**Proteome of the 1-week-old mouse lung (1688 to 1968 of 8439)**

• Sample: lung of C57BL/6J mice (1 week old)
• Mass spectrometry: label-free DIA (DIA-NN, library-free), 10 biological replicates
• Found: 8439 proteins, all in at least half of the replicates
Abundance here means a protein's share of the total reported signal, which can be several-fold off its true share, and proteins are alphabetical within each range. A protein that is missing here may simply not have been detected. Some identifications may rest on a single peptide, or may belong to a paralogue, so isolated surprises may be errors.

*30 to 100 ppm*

| gene name | accession | description |
| --- | --- | --- |
| Abcf2 | Q99LE6 | ATP-binding cassette sub-family F member 2 |
| Ablim1 | Q8K4G5 | Actin-binding LIM protein 1 |
| Acap2 | Q6ZQK5 | Arf-GAP with coiled-coil, ANK repeat and PH domain-containing protein 2 |
| Acat2 | Q8CAY6 | Acetyl-CoA acetyltransferase, cytosolic |
| Acot13 | Q9CQR4 | Acyl-coenzyme A thioesterase 13 |
| Acsf2 | Q8VCW8 | Medium-chain acyl-CoA ligase ACSF2, mitochondrial |
| Acsl1 | P41216 | Long-chain-fatty-acid--CoA ligase 1 |
| Acsl5 | Q8JZR0 | Long-chain-fatty-acid--CoA ligase 5 |
| Acyp2 | P56375 | Acylphosphatase-2 |
| Adam10 | O35598 | Disintegrin and metalloproteinase domain-containing protein 10 |
| Adgre5 | Q9Z0M6 | Adhesion G protein-coupled receptor E5 |
| Adpgk | Q8VDL4 | ADP-dependent glucokinase |
| Adsl | P54822 | Adenylosuccinate lyase |
| Afg2a | Q3UMC0 | ATPase family gene 2 protein homolog A |
| Agfg1 | Q8K2K6 | Arf-GAP domain and FG repeat-containing protein 1 |
| Agps | Q8C0I1 | Alkyldihydroxyacetonephosphate synthase, peroxisomal |
| Aip | O08915 | AH receptor-interacting protein |
| Akr7a2 | Q8CG76 | Aflatoxin B1 aldehyde reductase member 2 |
| Aldoart2 | A6ZI47 | Fructose-bisphosphate aldolase |
| Ankfy1 | Q810B6 | Rabankyrin-5 |
| Apool | Q78IK4 | MICOS complex subunit Mic27 |
| App | P12023 | Amyloid-beta precursor protein |
| Appl1 | Q8K3H0 | DCC-interacting protein 13-alpha |
| Arfip1 | G5E8V9 | Arfaptin-1 |
| Arhgdib | Q61599 | Rho GDP-dissociation inhibitor 2 |
| Arhgef28 | P97433 | Rho guanine nucleotide exchange factor 28 |
| Arl1 | P61211 | ADP-ribosylation factor-like protein 1 |
| Arl8a | Q8VEH3 | ADP-ribosylation factor-like protein 8A |
| As3mt | Q91WU5 | Arsenite methyltransferase |
| Asl | Q91YI0 | Argininosuccinate lyase |
| Atp12a | Q9Z1W8 | Potassium-transporting ATPase alpha chain 2 |
| Bag6 | Q9Z1R2 | Large proline-rich protein BAG6 |
| Baz1b | Q9Z277 | Tyrosine-protein kinase BAZ1B |
| Bcl7c | O08664 | B-cell CLL/lymphoma 7 protein family member C |
| Bin1 | O08539 | Myc box-dependent-interacting protein 1 |
| Bsg | P18572 | Basigin |
| Carmil1 | Q6EDY6 | F-actin-uncapping protein LRRC16A |
| Cast | P51125 | Calpastatin |
| Cavin3 | Q91VJ2 | Caveolae-associated protein 3 |
| Cbr3 | Q8K354 | Carbonyl reductase [NADPH] 3 |
| Ccdc190 | Q3URK1 | Coiled-coil domain-containing protein 190 |
| Cd248 | Q91V98 | Endosialin |
| Cd38 | P56528 | ADP-ribosyl cyclase/cyclic ADP-ribose hydrolase 1 |
| Cdc5l | Q6A068 | Cell division cycle 5-like protein |
| Cdh1 | P09803 | Cadherin-1 |
| Cdh24 | Q6PFX6 | Cadherin-24 |
| Cdk5 | P49615 | Cyclin-dependent kinase 5 |
| Cgn | P59242 | Cingulin |
| Chmp1b1 | Q99LU0 | Charged multivesicular body protein 1B1 |
| Chmp1b2 | Q9CQD4 | Charged multivesicular body protein 1B2 |
| Coa7 | Q921H9 | Cytochrome c oxidase assembly factor 7 |
| Col18a1 | P39061 | Collagen alpha-1(XVIII) chain |
| Cops5 | O35864 | COP9 signalosome complex subunit 5 |
| Cops7a | Q9CZ04 | COP9 signalosome complex subunit 7a |
| Cox6a1 | P43024 | Cytochrome c oxidase subunit 6A1, mitochondrial |
| Cpped1 | Q8BFS6 | Serine/threonine-protein phosphatase CPPED1 |
| Cpq | Q9WVJ3 | Carboxypeptidase Q |
| Cr1l | Q64735 | Complement component receptor 1-like protein |
| Creb1 | Q01147 | Cyclic AMP-responsive element-binding protein 1 |
| Crtap | Q9CYD3 | Cartilage-associated protein |
| Csad | Q9DBE0 | Cysteine sulfinic acid decarboxylase |
| Csde1 | Q91W50 | Cold shock domain-containing protein E1 |
| Csnk1a1 | Q8BK63 | Casein kinase I isoform alpha |
| Csnk2a1 | Q60737 | Casein kinase II subunit alpha |
| Cux1 | P53564 | Homeobox protein cut-like 1 |
| Cxadr | P97792 | Coxsackievirus and adenovirus receptor homolog |
| Cygb | Q9CX80 | Cytoglobin |
| Cyp4a10 | O88833 | Cytochrome P450 4A10 |
| Czib | Q8BHG2 | CXXC motif containing zinc binding protein |
| Dcakd | Q8BHC4 | Dephospho-CoA kinase domain-containing protein |
| Ddx21 | Q9JIK5 | Nucleolar RNA helicase 2 |
| Ddx23 | D3Z0M9 | RNA helicase |
| Ddx46 | Q569Z5 | Probable ATP-dependent RNA helicase DDX46 |
| Dhrs7 | Q9CXR1 | Dehydrogenase/reductase SDR family member 7 |
| Diaph1 | O08808 | Protein diaphanous homolog 1 |
| Dlg1 | Q811D0 | Disks large homolog 1 |
| Dnajb11 | Q99KV1 | DnaJ homolog subfamily B member 11 |
| Dnajc3 | Q91YW3 | DnaJ homolog subfamily C member 3 |
| Dnmt3a | O88508 | DNA (cytosine-5)-methyltransferase 3A |
| Dock1 | Q8BUR4 | Dedicator of cytokinesis protein 1 |
| Dynlt1 | P51807 | Dynein light chain Tctex-type 1 |
| Ear2 | P97425 | Eosinophil cationic protein 2 |
| Eci2 | Q9WUR2 | Enoyl-CoA delta isomerase 2 |
| Eif2a | Q8BJW6 | Eukaryotic translation initiation factor 2A |
| Eif3j1/Eif3j2 | Q3UGC7 | Eukaryotic translation initiation factor 3 subunit J-A |
| Eif3m | Q99JX4 | Eukaryotic translation initiation factor 3 subunit M |
| Eif4a2 | P10630 | Eukaryotic initiation factor 4A-II |
| Eif4g2 | Q62448 | Eukaryotic translation initiation factor 4 gamma 2 |
| Eif5 | P59325 | Eukaryotic translation initiation factor 5 |
| Eif5b | Q05D44 | Eukaryotic translation initiation factor 5B |
| Eng | Q63961 | Endoglin |
| Entpd1 | P55772 | Ectonucleoside triphosphate diphosphohydrolase 1 |
| Ephx1 | Q9D379 | Epoxide hydrolase 1 |
| Eps15l1 | Q60902 | Epidermal growth factor receptor substrate 15-like 1 |
| Erap1 | Q9EQH2 | Endoplasmic reticulum aminopeptidase 1 |
| Etfdh | Q921G7 | Electron transfer flavoprotein-ubiquinone oxidoreductase, mitochondrial |
| F2 | P19221 | Prothrombin |
| FAM120A | Q6A0A9 | Constitutive coactivator of PPAR-gamma-like protein 1 |
| Fam98b | Q80VD1 | Protein FAM98B |
| Farsa | Q8C0C7 | Phenylalanine--tRNA ligase alpha subunit |
| Farsb | Q9WUA2 | Phenylalanine--tRNA ligase beta subunit |
| Fat1 | A0A1L1SQU7 | FAT atypical cadherin 1 |
| Fbn2 | Q61555 | Fibrillin-2 |
| Fis1 | Q9CQ92 | Mitochondrial fission 1 protein |
| Flii | Q9JJ28 | Protein flightless-1 homolog |
| Galk2 | Q68FH4 | N-acetylgalactosamine kinase |
| Gar1 | Q9CY66 | H/ACA ribonucleoprotein complex subunit 1 |
| Gc | P21614 | Vitamin D-binding protein |
| Gclm | O09172 | Glutamate--cysteine ligase regulatory subunit |
| Gnao1 | P18872 | Guanine nucleotide-binding protein G(o) subunit alpha |
| Gnb4 | P29387 | Guanine nucleotide-binding protein subunit beta-4 |
| Gng11 | P61953 | Guanine nucleotide-binding protein G(I)/G(S)/G(O) subunit gamma-11 |
| Got1 | P05201 | Aspartate aminotransferase, cytoplasmic |
| Gpd1 | P13707 | Glycerol-3-phosphate dehydrogenase [NAD(+)], cytoplasmic |
| Gpd1l | Q3ULJ0 | Glycerol-3-phosphate dehydrogenase 1-like protein |
| Grn | P28798 | Progranulin |
| Gss | P51855 | Glutathione synthetase |
| Guk1 | Q64520 | Guanylate kinase |
| Gusb | P12265 | Beta-glucuronidase |
| H2-Ab1 | P01921 | H-2 class II histocompatibility antigen, A-D beta chain |
| Hacd3 | Q8K2C9 | Very-long-chain (3R)-3-hydroxyacyl-CoA dehydratase 3 |
| Hexb | P20060 | Beta-hexosaminidase subunit beta |
| Hkdc1 | Q91W97 | Hexokinase HKDC1 |
| Hnrnph3 | D3Z3N4 | Heterogeneous nuclear ribonucleoprotein H3 |
| Hprt1 | P00493 | Hypoxanthine-guanine phosphoribosyltransferase |
| Hsd11b1 | P50172 | 11-beta-hydroxysteroid dehydrogenase 1 |
| Hspa1a | Q61696 | Heat shock 70 kDa protein 1A |
| Huwe1 | Q7TMY8 | E3 ubiquitin-protein ligase HUWE1 |
| Iars2 | Q8BIJ6 | Isoleucine--tRNA ligase, mitochondrial |
| Ipo7 | Q9EPL8 | Importin-7 |
| Isg15 | Q64339 | Ubiquitin-like protein ISG15 |
| Itga2 | Q62469 | Integrin alpha-2 |
| Itga5 | P11688 | Integrin alpha-5 |
| Itpr3 | P70227 | Inositol 1,4,5-trisphosphate-gated calcium channel ITPR3 |
| Kif21b | Q9QXL1 | Kinesin-like protein KIF21B |
| Klc1 | O88447 | Kinesin light chain 1 |
| Kpna4 | O35343 | Importin subunit alpha-3 |
| Lars1 | Q8BMJ2 | Leucine--tRNA ligase, cytoplasmic |
| Lgals9 | O08573 | Galectin-9 |
| Lmf2 | Q8C3X8 | Lipase maturation factor 2 |
| Lnpep | Q8C129 | Leucyl-cystinyl aminopeptidase |
| Lonp1 | Q8CGK3 | Lon protease homolog, mitochondrial |
| Lrpprc | Q6PB66 | Leucine-rich PPR motif-containing protein, mitochondrial |
| Lsp1 | P19973 | Lymphocyte-specific protein 1 |
| Lzic | Q8K3C3 | Protein LZIC |
| Maged2 | Q9ER67 | MAGE family member D2 |
| Magt1 | Q9CQY5 | Dolichyl-diphosphooligosaccharide--protein glycosyltransferase subunit MAGT1 |
| Map4k4 | P97820 | Mitogen-activated protein kinase kinase kinase kinase 4 |
| Map6 | Q7TSJ2 | Microtubule-associated protein 6 |
| Map7d1 | A2AJI0 | MAP7 domain-containing protein 1 |
| Mcm7 | Q61881 | DNA replication licensing factor MCM7 |
| Mest | Q07646 | Mesoderm-specific transcript protein |
| Metap2 | O08663 | Methionine aminopeptidase 2 |
| Mogs | Q80UM7 | Mannosyl-oligosaccharide glucosidase |
| Mpc1 | P63030 | Mitochondrial pyruvate carrier 1 |
| Mpc2 | Q9D023 | Mitochondrial pyruvate carrier 2 |
| Msrb3 | Q8BU85 | Methionine-R-sulfoxide reductase B3, mitochondrial |
| Mtnd1 | P03888 | NADH-ubiquinone oxidoreductase chain 1 |
| Mydgf | Q9CPT4 | Myeloid-derived growth factor |
| Myh4 | Q5SX39 | Myosin-4 |
| Myh7b | A2AQP0 | Myosin-7B |
| Mylk3 | Q3UIZ8 | Myosin light chain kinase 3 |
| Myo18a | Q9JMH9 | Unconventional myosin-XVIIIa |
| Myo3b | Q1EG27 | Myosin-IIIb |
| Myo6 | Q64331 | Unconventional myosin-VI |
| Nceh1 | Q8BLF1 | Neutral cholesterol ester hydrolase 1 |
| Nck1 | Q99M51 | SH2/SH3 adapter protein Nck1 |
| Ncstn | P57716 | Nicastrin |
| Ndufa12 | Q7TMF3 | NADH dehydrogenase [ubiquinone] 1 alpha subcomplex subunit 12 |
| Ndufa2 | Q9CQ75 | NADH dehydrogenase [ubiquinone] 1 alpha subcomplex subunit 2 |
| Ndufa7 | Q9Z1P6 | NADH dehydrogenase [ubiquinone] 1 alpha subcomplex subunit 7 |
| Ndufa8 | Q9DCJ5 | NADH dehydrogenase [ubiquinone] 1 alpha subcomplex subunit 8 |
| Ndufb7 | Q9CR61 | NADH dehydrogenase [ubiquinone] 1 beta subcomplex subunit 7 |
| Ndufs4 | Q9CXZ1 | NADH dehydrogenase [ubiquinone] iron-sulfur protein 4, mitochondrial |
| Nmral1 | Q8K2T1 | NmrA-like family domain-containing protein 1 |
| Nop58 | Q6DFW4 | Nucleolar protein 58 |
| Nrdc | Q8BHG1 | Nardilysin |
| Nucb2 | P81117 | Nucleobindin-2 |
| Numb | Q9QZS3 | Protein numb homolog |
| Nup93 | Q8BJ71 | Nuclear pore complex protein Nup93 |
| Ogn | Q62000 | Mimecan |
| Osgep | Q8BWU5 | tRNA N6-adenosine threonylcarbamoyltransferase |
| Parp1 | P11103 | Poly [ADP-ribose] polymerase 1 |
| Pcca | Q91ZA3 | Propionyl-CoA carboxylase alpha chain, mitochondrial |
| Pcdh1 | Q8CFX3 | Protocadherin 1 |
| Pcmt1 | P23506 | Protein-L-isoaspartate(D-aspartate) O-methyltransferase |
| Pcnp | Q6P8I4 | PEST proteolytic signal-containing nuclear protein |
| Pdap1 | Q3UHX2 | 28 kDa heat- and acid-stable phosphoprotein |
| Pdcd5 | P56812 | Programmed cell death protein 5 |
| Pdia5 | Q921X9 | Protein disulfide-isomerase A5 |
| Pfdn1 | Q9CWM4 | Prefoldin subunit 1 |
| Pgm3 | Q9CYR6 | Phosphoacetylglucosamine mutase |
| Phgdh | Q61753 | D-3-phosphoglycerate dehydrogenase |
| Plod3 | Q9R0E1 | Multifunctional procollagen lysine hydroxylase and glycosyltransferase LH3 |
| Plscr3 | Q9JIZ9 | Phospholipid scramblase 3 |
| Polrmt | Q8BKF1 | DNA-directed RNA polymerase, mitochondrial |
| Ppih | Q9D868 | Peptidyl-prolyl cis-trans isomerase H |
| Ppm1a | P49443 | Protein phosphatase 1A |
| Ppm1f | Q8CGA0 | Protein phosphatase 1F |
| Ppm1g | Q61074 | Protein phosphatase 1G |
| Ppme1 | Q8BVQ5 | Protein phosphatase methylesterase 1 |
| Ppp2r2a | Q6P1F6 | Serine/threonine-protein phosphatase 2A 55 kDa regulatory subunit B alpha isoform |
| Ppp3r1 | Q63810 | Calcineurin subunit B type 1 |
| Prkra | Q9WTX2 | Interferon-inducible double-stranded RNA-dependent protein kinase activator A |
| Prmt5 | Q8CIG8 | Protein arginine N-methyltransferase 5 |
| Pspc1 | Q8R326 | Paraspeckle component 1 |
| Ptgfrn | Q9WV91 | Prostaglandin F2 receptor negative regulator |
| Pygl | Q9ET01 | Glycogen phosphorylase, liver form |
| Rab21 | P35282 | Ras-related protein Rab-21 |
| Rab27a | Q9ERI2 | Ras-related protein Rab-27A |
| Rabif | Q91X96 | Guanine nucleotide exchange factor MSS4 |
| Rad21 | Q61550 | Double-strand-break repair protein rad21 homolog |
| Rad23a | P54726 | UV excision repair protein RAD23 homolog A |
| Rangap1 | P46061 | Ran GTPase-activating protein 1 |
| Rap1gds1 | E9Q912 | Rap1 GTPase-GDP dissociation stimulator 1 |
| Rcn2 | Q8BP92 | Reticulocalbin-2 |
| Rheb | Q921J2 | GTP-binding protein Rheb |
| Rnf20 | Q5DTM8 | E3 ubiquitin-protein ligase BRE1A |
| Rnf213 | E9Q555 | E3 ubiquitin-protein ligase RNF213 |
| Rnf7 | Q9WTZ1 | RING-box protein 2 |
| Rock2 | P70336 | Rho-associated protein kinase 2 |
| Rpl39 | P62892 | Large ribosomal subunit protein eL39 |
| Rprd1b | Q9CSU0 | Regulation of nuclear pre-mRNA domain-containing protein 1B |
| Rrm1 | P07742 | Ribonucleoside-diphosphate reductase large subunit |
| Rrp1 | P56183 | Ribosomal RNA processing protein 1 homolog A |
| S100a4 | P07091 | Protein S100-A4 |
| Scfd1 | Q8BRF7 | Sec1 family domain-containing protein 1 |
| Sec23ip | Q6NZC7 | SEC23-interacting protein |
| Sec24c | G3X972 | Sec24-related gene family, member C (S. cerevisiae) |
| Sec62 | Q8BU14 | Translocation protein SEC62 |
| Selenoh | Q3UQA7 | Selenoprotein H |
| Serpinb1a | Q9D154 | Leukocyte elastase inhibitor A |
| Serpine2 | Q07235 | Glia-derived nexin |
| Sh3glb1 | Q9JK48 | Endophilin-B1 |
| Skic8 | Q9ERF3 | Superkiller complex protein 8 |
| Slc12a2 | P55012 | Solute carrier family 12 member 2 |
| Slc25a1 | Q8JZU2 | Tricarboxylate transport protein, mitochondrial |
| Smad2 | Q62432 | Mothers against decapentaplegic homolog 2 |
| Smarca4 | Q3TKT4 | SWI/SNF-related matrix-associated actin-dependent regulator of chromatin subfamily A member 4 |
| Smarcd1 | Q61466 | SWI/SNF-related matrix-associated actin-dependent regulator of chromatin subfamily D member 1 |
| Snca | O55042 | Alpha-synuclein |
| Snrpc | Q62241 | U1 small nuclear ribonucleoprotein C |
| Spag9 | Q58A65 | C-Jun-amino-terminal kinase-interacting protein 4 |
| Sptb | P15508 | Spectrin beta chain, erythrocytic |
| Srp54 | P14576 | Signal recognition particle subunit SRP54 |
| Srrm1 | Q52KI8 | Serine/arginine repetitive matrix protein 1 |
| Srsf9 | Q9D0B0 | Serine/arginine-rich splicing factor 9 |
| Ssbp1 | Q9CYR0 | Single-stranded DNA-binding protein, mitochondrial |
| Stat5b | P42232 | Signal transducer and activator of transcription 5B |
| Strn | O55106 | Striatin |
| Strn3 | Q9ERG2 | Striatin-3 |
| Suclg2 | Q9Z2I8 | Succinate--CoA ligase [GDP-forming] subunit beta, mitochondrial |
| Sugt1 | Q9CX34 | Protein SGT1 homolog |
| Taar5 | Q5QD14 | Trace amine-associated receptor 5 |
| Tfrc | Q62351 | Transferrin receptor protein 1 |
| Thada | A8C756 | tRNA (32-2'-O)-methyltransferase regulator THADA |
| Tmco1 | Q921L3 | Calcium load-activated calcium channel |
| Tmem100 | Q9CQG9 | Transmembrane protein 100 |
| Tmem254 | P0DN89 | Transmembrane protein 254 |
| Tomm20 | Q9DCC8 | Mitochondrial import receptor subunit TOM20 homolog |
| Tpd52 | Q62393 | Tumor protein D52 |
| Tpr | F6ZDS4 | Nucleoprotein TPR |
| Ttll12 | Q3UDE2 | Tubulin--tyrosine ligase-like protein 12 |
| Ubap2l | Q80X50 | Ubiquitin-associated protein 2-like |
| Ube2a | Q9Z255 | Ubiquitin-conjugating enzyme E2 A |
| Ublcp1 | Q8BGR9 | Ubiquitin-like domain-containing CTD phosphatase 1 |
| Ubxn2b | Q0KL01 | UBX domain-containing protein 2B |
| Uchl1 | Q9R0P9 | Ubiquitin carboxyl-terminal hydrolase isozyme L1 |
| Uchl3 | Q9JKB1 | Ubiquitin carboxyl-terminal hydrolase isozyme L3 |
| Uchl5 | Q9WUP7 | Ubiquitin carboxyl-terminal hydrolase isozyme L5 |
| Ufc1 | Q9CR09 | Ubiquitin-fold modifier-conjugating enzyme 1 |
| Vamp8 | O70404 | Vesicle-associated membrane protein 8 |
| Vmn2r86 | G5E8Y4 | Vomeronasal 2, receptor 86 |
| Vwf | Q8CIZ8 | von Willebrand factor |
| Wasl | Q91YD9 | Actin nucleation-promoting factor WASL |
| Wbp2 | P97765 | WW domain-binding protein 2 |
| Xrn2 | Q9DBR1 | 5'-3' exoribonuclease 2 |
| Yes1 | Q04736 | Tyrosine-protein kinase Yes |
| Yipf5 | Q9EQQ2 | Protein YIPF5 |
| Zcchc8 | Q9CYA6 | Zinc finger CCHC domain-containing protein 8 |
| Znf706 | Q9D115 | Zinc finger protein 706 |